Title: ATP5ME – ATP synthase F(0) complex subunit e, mitochondrial in Bos taurus

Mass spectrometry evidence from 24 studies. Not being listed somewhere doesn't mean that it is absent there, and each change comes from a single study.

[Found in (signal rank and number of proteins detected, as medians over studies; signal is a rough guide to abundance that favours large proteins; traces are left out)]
• cumulus cells	no. 140 of 2100 (1 study)
• sperm	no. 180 of 1700 (3 studies, 91 to 180)
• endometrial epithelial cells	no. 200 of 1700 (1 study)
• myoblasts	no. 440 of 4800 (1 study)
• granulosa cells	no. 440 of 4100 (1 study)
• longissimus thoracis muscle	no. 250 of 600 (1 study)
• kidney	no. 770 of 5200 (1 study)
• 8-12 cell embryo	no. 510 of 1600 (1 study)
• testis	no. 850 of 4400 (1 study)
• embryo	no. 530 of 1700 (1 study)
• blastocyst	no. 600 of 2200 (2 studies, 490 to 720)
• liver	no. 370 of 720 (1 study)
• 4-6 cell embryo	no. 610 of 1600 (1 study)
• skeletal muscle	no. 470 of 940 (1 study)
• cerebral cortex	no. 560 of 1200 (1 study)
• corpus luteum	no. 700 of 1700 (1 study)
• arcuate nucleus	no. 1300 of 4300 (1 study)
• anterior pituitary	no. 1300 of 3800 (1 study)

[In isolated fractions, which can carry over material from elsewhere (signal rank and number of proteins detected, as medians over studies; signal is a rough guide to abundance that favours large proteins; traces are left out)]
• heart, mitochondria	no. 10 of 3500 (1 study)
• retinal rod outer segment discs, membranes	no. 12 of 380 (1 study)
• rod outer segments, membranes	no. 200 of 2900 (1 study)
• liver, membranes	no. 180 of 1000 (1 study)
• ovarian medulla, decellularized extracellular matrix	no. 620 of 2200 (1 study)